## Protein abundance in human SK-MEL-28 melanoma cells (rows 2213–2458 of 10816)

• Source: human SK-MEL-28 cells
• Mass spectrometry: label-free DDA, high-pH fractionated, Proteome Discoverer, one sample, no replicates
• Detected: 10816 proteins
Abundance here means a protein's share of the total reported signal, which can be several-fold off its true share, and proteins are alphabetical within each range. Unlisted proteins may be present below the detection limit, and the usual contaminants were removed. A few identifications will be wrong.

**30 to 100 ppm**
Disintegrin and metalloproteinase domain-containing protein 10 (ADAM10) [O14672]; Gamma-adducin (ADD3) [Q9UEY8]; Adhesion G protein-coupled receptor E5 (ADGRE5) [P48960]; Acireductone dioxygenase (ADI1) [Q9BV57]; Type-1 angiotensin II receptor-associated protein (AGTRAP) [Q6RW13]; Protein AHNAK2 (AHNAK2) [Q8IVF2]; Ferroptosis suppressor protein 1 (AIFM2) [Q9BRQ8]; A-kinase anchor protein 13 (AKAP13) [Q12802]; Mitochondrial 10-formyltetrahydrofolate dehydrogenase (ALDH1L2) [Q3SY69]; Delta-1-pyrroline-5-carboxylate dehydrogenase, mitochondrial (ALDH4A1) [P30038]; Anaphase-promoting complex subunit 7 (ANAPC7) [Q9UJX3]; Ankyrin repeat and KH domain-containing protein 1 (ANKHD1) [Q8IWZ3]; Ankyrin repeat domain-containing protein 17 (ANKRD17) [O75179]; Acidic leucine-rich nuclear phosphoprotein 32 family member E (ANP32E) [Q9BTT0]; MICOS complex subunit MIC26 (APOO) [Q9BUR5]; DCC-interacting protein 13-alpha (APPL1) [Q9UKG1].
Arf-GAP with SH3 domain, ANK repeat and PH domain-containing protein 1 (ASAP1) [Q9ULH1]; Argininosuccinate lyase (ASL) [P04424]; V-type proton ATPase subunit G 1 (ATP6V1G1) [O75348]; ATR-interacting protein (ATRIP) [Q8WXE1]; Aurora kinase B (AURKB) [Q96GD4]; BAG family molecular chaperone regulator 2 (BAG2) [O95816]; BAG family molecular chaperone regulator 5 (BAG5) [Q9UL15]; Pre-mRNA-splicing factor SPF27 (BCAS2) [O75934]; D-beta-hydroxybutyrate dehydrogenase, mitochondrial (BDH1) [Q02338]; Bromodomain-containing protein 2 (BRD2) [P25440]; Caspase-8 (CASP8) [Q14790]; Core-binding factor subunit beta (CBFB) [Q13951]; Coiled-coil and C2 domain-containing protein 1B (CC2D1B) [Q5T0F9]; Coiled-coil domain-containing protein 86 (CCDC86) [Q9H6F5]; Coiled-coil domain-containing protein 93 (CCDC93) [Q567U6]; CD2 antigen cytoplasmic tail-binding protein 2 (CD2BP2) [O95400].
Cell division cycle protein 27 homolog (CDC27) [P30260]; Cyclin-dependent kinase 6 (CDK6) [Q00534]; Centrosomal protein 43 (CEP43) [O95684]; Chitinase domain-containing protein 1 (CHID1) [Q9BWS9]; Charged multivesicular body protein 5 (CHMP5) [Q9NZZ3]; Probable cytosolic iron-sulfur protein assembly protein CIAO1 (CIAO1) [O76071]; Clathrin light chain B (CLTB) [P09497]; Conserved oligomeric Golgi complex subunit 1 (COG1) [Q8WTW3]; Coatomer subunit gamma-2 (COPG2) [Q9UBF2]; Casein kinase II subunit alpha' (CSNK2A2) [P19784]; C-terminal-binding protein 1 (CTBP1) [Q13363]; Beta-catenin-like protein 1 (CTNNBL1) [Q8WYA6]; Cullin-5 (CUL5) [Q93034]; Disabled homolog 2 (DAB2) [P98082]; DCN1-like protein 1 (DCUN1D1) [Q96GG9]; DDRGK domain-containing protein 1 (DDRGK1) [Q96HY6].
Probable ATP-dependent RNA helicase DDX10 (DDX10) [Q13206]; Probable ATP-dependent RNA helicase DDX20 (DDX20) [Q9UHI6]; ATP-dependent RNA helicase DDX51 (DDX51) [Q8N8A6]; 7-dehydrocholesterol reductase (DHCR7) [Q9UBM7]; Deoxyhypusine synthase (DHPS) [P49366]; Dimethyladenosine transferase (DIMT1) [Q9UNQ2]; Exosome complex exonuclease RRP44 (DIS3) [Q9Y2L1]; Disks large-associated protein 4 (DLGAP4) [Q9Y2H0]; DnaJ homolog subfamily C member 2 (DNAJC2) [Q99543]; tRNA-dihydrouridine(47) synthase [NAD(P)(+)]-like (DUS3L) [Q96G46]; Enhancer of mRNA-decapping protein 3 (EDC3) [Q96F86]; Translation initiation factor eIF2B subunit beta (EIF2B2) [P49770]; Ribosomal RNA small subunit methyltransferase NEP1 (EMG1) [Q92979]; Erbin (ERBIN) [Q96RT1]; Exocyst complex component 3 (EXOC3) [O60645]; Squalene synthase (FDFT1) [P37268].
NADPH:adrenodoxin oxidoreductase, mitochondrial (FDXR) [P22570]; Pre-mRNA 3'-end-processing factor FIP1 (FIP1L1) [Q6UN15]; Peptidyl-prolyl cis-trans isomerase FKBP11 (FKBP11) [Q9NYL4]; FK506-binding protein 15 (FKBP15) [Q5T1M5]; FYVE and coiled-coil domain-containing protein 1 (FYCO1) [Q9BQS8]; GRIP and coiled-coil domain-containing protein 1 (GCC1) [Q96CN9]; Guanine nucleotide-binding protein subunit alpha-11 (GNA11) [P29992]; Guanine nucleotide-binding protein G(q) subunit alpha (GNAQ) [P50148]; Golgi-associated PDZ and coiled-coil motif-containing protein (GOPC) [Q9HD26]; G-patch domain and KOW motifs-containing protein (GPKOW) [Q92917]; Phospholipid hydroperoxide glutathione peroxidase GPX4 (GPX4) [P36969]; General transcription factor 3C polypeptide 2 (GTF3C2) [Q8WUA4]; GTP-binding protein 1 (GTPBP1) [O00178]; Histone H1.10 (H1-10) [Q92522]; Histidine--tRNA ligase, mitochondrial (HARS2) [P49590]; Histone deacetylase 2 (HDAC2) [Q92769].
Hepatoma-derived growth factor-related protein 2 (HDGFL2) [Q7Z4V5]; 3'-5' exoribonuclease HELZ2 (HELZ2) [Q9BYK8]; E3 ubiquitin-protein ligase HERC2 (HERC2) [O95714]; Biotin--protein ligase (HLCS) [P50747]; Hydroxymethylglutaryl-CoA lyase, mitochondrial (HMGCL) [P35914]; Heat shock 70 kDa protein 14 (HSPA14) [Q0VDF9]; Huntingtin (HTT) [P42858]; Pro-interleukin-16 (IL16) [Q14005]; Interferon regulatory factor 4 (IRF4) [Q15306]; Intersectin-2 (ITSN2) [Q9NZM3]; Protein IWS1 homolog (IWS1) [Q96ST2]; Lysine-specific demethylase 4A (KDM4A) [O75164]; Kinesin-like protein KIF23 (KIF23) [Q02241]; Importin subunit alpha-5 (KPNA1) [P52294]; Ragulator complex protein LAMTOR1 (LAMTOR1) [Q6IAA8]; DNA ligase 1 (LIG1) [P18858].
Protein LLP homolog (LLPH) [Q9BRT6]; Endoplasmic reticulum junction formation protein lunapark (LNPK) [Q9C0E8]; Leucine-rich repeat-containing protein 40 (LRRC40) [Q9H9A6]; Dolichyl-diphosphooligosaccharide--protein glycosyltransferase subunit MAGT1 (MAGT1) [Q9H0U3]; m-AAA protease-interacting protein 1, mitochondrial (MAIP1) [Q8WWC4]; Endoplasmic reticulum mannosyl-oligosaccharide 1,2-alpha-mannosidase (MAN1B1) [Q9UKM7]; Amine oxidase [flavin-containing] A (MAOA) [P21397]; Mitogen-activated protein kinase 3 (MAPK3) [P27361]; Methionine aminopeptidase 1 (METAP1) [P53582]; MICAL-like protein 1 (MICALL1) [Q8N3F8]; Large ribosomal subunit protein uL11m (MRPL11) [Q9Y3B7]; Large ribosomal subunit protein uL24m (MRPL24) [Q96A35]; Large ribosomal subunit protein uL3m (MRPL3) [P09001]; Large ribosomal subunit protein mL46 (MRPL46) [Q9H2W6]; Small ribosomal subunit protein mS40 (MRPS18B) [Q9Y676]; Small ribosomal subunit protein uS5m (MRPS5) [P82675].
c-Myc-binding protein (MYCBP) [Q99417]; Condensin-2 complex subunit H2 (NCAPH2) [Q6IBW4]; Nicastrin (NCSTN) [Q92542]; Protein NDRG3 (NDRG3) [Q9UGV2]; Serine/threonine-protein kinase Nek9 (NEK9) [Q8TD19]; Nuclear factor 1 X-type (NFIX) [Q14938]; Nuclear factor NF-kappa-B p100 subunit (NFKB2) [Q00653]; Na(+)/H(+) exchange regulatory cofactor NHE-RF1 (NHERF1) [O14745]; NHL repeat-containing protein 2 (NHLRC2) [Q8NBF2]; H/ACA ribonucleoprotein complex subunit 2 (NHP2) [Q9NX24]; NHS-like protein 1 (NHSL1) [Q5SYE7]; 60S ribosome subunit biogenesis protein NIP7 homolog (NIP7) [Q9Y221]; Nicotinamide/nicotinic acid mononucleotide adenylyltransferase 1 (NMNAT1) [Q9HAN9]; Nitric oxide-associated protein 1 (NOA1) [Q8NC60]; Nucleolar complex protein 4 homolog (NOC4L) [Q9BVI4]; Nucleolar protein 10 (NOL10) [Q9BSC4].
Neurogenic locus notch homolog protein 2 (NOTCH2) [Q04721]; Sterol-4-alpha-carboxylate 3-dehydrogenase, decarboxylating (NSDHL) [Q15738]; Cytosolic Fe-S cluster assembly factor NUBP1 (NUBP1) [P53384]; Nuclear pore complex protein Nup160 (NUP160) [Q12769]; Nucleoporin Nup43 (NUP43) [Q8NFH3]; Opioid growth factor receptor (OGFR) [Q9NZT2]; Oxysterol-binding protein-related protein 11 (OSBPL11) [Q9BXB4]; Osteopetrosis-associated transmembrane protein 1 (OSTM1) [Q86WC4]; Esterase OVCA2 (OVCA2) [Q8WZ82]; Palladin (PALLD) [Q8WX93]; Protein PBDC1 (PBDC1) [Q9BVG4]; Programmed cell death protein 4 (PDCD4) [Q53EL6]; Programmed cell death protein 5 (PDCD5) [O14737]; Peroxisomal membrane protein PEX14 (PEX14) [O75381]; Prefoldin subunit 4 (PFDN4) [Q9NQP4]; PH-interacting protein (PHIP) [Q8WWQ0].
Phosphatidylinositol 4-kinase alpha (PI4KA) [P42356]; E3 SUMO-protein ligase PIAS2 (PIAS2) [O75928]; Peptidyl-prolyl cis-trans isomerase NIMA-interacting 1 (PIN1) [Q13526]; Tissue-type plasminogen activator (PLAT) [P00750]; Putative phospholipase B-like 2 (PLBD2) [Q8NHP8]; Plexin-A1 (PLXNA1) [Q9UIW2]; Plexin-C1 (PLXNC1) [O60486]; Phosphomevalonate kinase (PMVK) [Q15126]; Inorganic pyrophosphatase 2, mitochondrial (PPA2) [Q9H2U2]; Peptidyl-prolyl cis-trans isomerase F, mitochondrial (PPIF) [P30405]; Inositol hexakisphosphate and diphosphoinositol-pentakisphosphate kinase 2 (PPIP5K2) [O43314]; Protein phosphatase 1A (PPM1A) [P35813]; Serine/threonine-protein phosphatase 2A 56 kDa regulatory subunit delta isoform (PPP2R5D) [Q14738]; Protein phosphatase 3 catalytic subunit alpha (PPP3CA) [Q08209]; Serine/threonine-protein phosphatase 6 regulatory subunit 1 (PPP6R1) [Q9UPN7]; Peroxiredoxin-2 (PRDX2) [P32119].
Guanine nucleotide-exchange factor SEC12 (PREB) [Q9HCU5]; 5'-AMP-activated protein kinase catalytic subunit alpha-1 (PRKAA1) [Q13131]; Proteasome inhibitor PI31 subunit (PSMF1) [Q92530]; Pituitary tumor-transforming gene 1 protein-interacting protein (PTTG1IP) [P53801]; Transcriptional activator protein Pur-alpha (PURA) [Q00577]; Transcriptional regulator protein Pur-beta (PURB) [Q96QR8]; Queuine tRNA-ribosyltransferase catalytic subunit 1 (QTRT1) [Q9BXR0]; Ras-related protein Rab-21 (RAB21) [Q9UL25]; Ras-related protein Rab-8A (RAB8A) [P61006]; Rac GTPase-activating protein 1 (RACGAP1) [Q9H0H5]; Double-strand-break repair protein rad21 homolog (RAD21) [O60216]; Retinoblastoma-associated protein (RB1) [P06400]; Serine hydrolase RBBP9 (RBBP9) [O75884]; RNA-binding protein 12B (RBM12B) [Q8IXT5]; Probable RNA-binding protein 19 (RBM19) [Q9Y4C8]; Pre-mRNA-splicing factor RBM22 (RBM22) [Q9NW64].
RNA-binding protein 27 (RBM27) [Q9P2N5]; RNA-binding protein 34 (RBM34) [P42696]; RNA-binding protein 8A (RBM8A) [Q9Y5S9]; Replication factor C subunit 5 (RFC5) [P40937]; Chaperone Ric-8A (RIC8A) [Q9NPQ8]; Large ribosomal subunit protein uL24 (RPL26) [P61254]; Ribosomal protein S6 kinase alpha-5 (RPS6KA5) [O75582]; RRP15-like protein (RRP15) [Q9Y3B9]; Ribosomal RNA-processing protein 7 homolog A (RRP7A) [Q9Y3A4]; RNA polymerase-associated protein RTF1 homolog (RTF1) [Q92541]; Replication termination factor 2 (RTF2) [Q9BY42]; Runt-related transcription factor 3 (RUNX3) [Q13761]; SR-related and CTD-associated factor 8 (SCAF8) [Q9UPN6]; Selenocysteine lyase (SCLY) [Q96I15]; N-terminal kinase-like protein (SCYL1) [Q96KG9]; Protein SDA1 homolog (SDAD1) [Q9NVU7].
Nucleoporin SEH1 (SEH1L) [Q96EE3]; Monocarboxylate transporter 1 (SLC16A1) [P53985]; Mitochondrial 2-oxoglutarate/malate carrier protein (SLC25A11) [Q02978]; Long-chain fatty acid transport protein 4 (SLC27A4) [Q6P1M0]; SWI/SNF-related matrix-associated actin-dependent regulator of chromatin subfamily D member 2 (SMARCD2) [Q92925]; SWI/SNF-related matrix-associated actin-dependent regulator of chromatin subfamily E member 1 (SMARCE1) [Q969G3]; Small nuclear ribonucleoprotein Sm D1 (SNRPD1) [P62314]; Beta-2-syntrophin (SNTB2) [Q13425]; Serum response factor-binding protein 1 (SRFBP1) [Q8NEF9]; SLIT-ROBO Rho GTPase-activating protein 1 (SRGAP1) [Q7Z6B7]; Serine/arginine-rich splicing factor 4 (SRSF4) [Q08170]; Signal transducing adapter molecule 1 (STAM) [Q92783]; Striatin-4 (STRN4) [Q9NRL3]; TATA-binding protein-associated factor 2N (TAF15) [Q92804]; Protein TASOR (TASOR) [Q9UK61]; Serine/threonine-protein kinase TBK1 (TBK1) [Q9UHD2].
V-type proton ATPase 116 kDa subunit a 3 (TCIRG1) [Q13488]; Testis-expressed protein 10 (TEX10) [Q9NXF1]; Cytotoxic granule associated RNA binding protein TIA1 (TIA1) [P31483]; Transmembrane protein 33 (TMEM33) [P57088]; Thiopurine S-methyltransferase (TPMT) [P51580]; Translocating chain-associated membrane protein 1 (TRAM1) [Q15629]; Tripartite motif-containing protein 3 (TRIM3) [O75382]; E3 ubiquitin-protein ligase TRIM32 (TRIM32) [Q13049]; Telomerase RNA component interacting RNase (TRIR) [Q9BQ61]; CCA tRNA nucleotidyltransferase 1, mitochondrial (TRNT1) [Q96Q11]; Transcription termination factor 2 (TTF2) [Q9UNY4]; Tubulin beta-4A chain (TUBB4A) [P04350]; Gamma-tubulin complex component 2 (TUBGCP2) [Q9BSJ2]; Thioredoxin domain-containing protein 9 (TXNDC9) [O14530]; UDP-N-acetylhexosamine pyrophosphorylase (UAP1) [Q16222]; UDP-N-acetylhexosamine pyrophosphorylase-like protein 1 (UAP1L1) [Q3KQV9].
Ubiquitin-conjugating enzyme E2 S (UBE2S) [Q16763]; Ubiquitin-protein ligase E3A (UBE3A) [Q05086]; Ubiquitin-protein ligase E3C (UBE3C) [Q15386]; Ubiquitin domain-containing protein UBFD1 (UBFD1) [O14562]; Ubiquitin-like protein 4A (UBL4A) [P11441]; UBX domain-containing protein 4 (UBXN4) [Q92575]; Cytochrome b-c1 complex subunit Rieske, mitochondrial (UQCRFS1) [P47985]; U3 small nucleolar RNA-associated protein 25 homolog (UTP25) [Q68CQ4]; U3 small nucleolar RNA-associated protein 6 homolog (UTP6) [Q9NYH9]; UDP-glucuronic acid decarboxylase 1 (UXS1) [Q8NBZ7]; Intermembrane lipid transfer protein VPS13C (VPS13C) [Q709C8]; Vacuolar protein sorting-associated protein 16 homolog (VPS16) [Q9H269]; Vacuolar protein sorting-associated protein 29 (VPS29) [Q9UBQ0]; Vacuolar protein sorting-associated protein 33B (VPS33B) [Q9H267]; Vacuolar protein sorting-associated protein 4A (VPS4A) [Q9UN37]; Actin-binding protein WASF2 (WASF2) [Q9Y6W5].
WD repeat-containing protein 11 (WDR11) [Q9BZH6]; WD repeat-containing protein 55 (WDR55) [Q9H6Y2]; ATPase WRNIP1 (WRNIP1) [Q96S55]; ATP-dependent zinc metalloprotease YME1L1 (YME1L1) [Q96TA2]; BUB3-interacting and GLEBS motif-containing protein ZNF207 (ZNF207) [O43670]; Centromere/kinetochore protein zw10 homolog (ZW10) [O43264].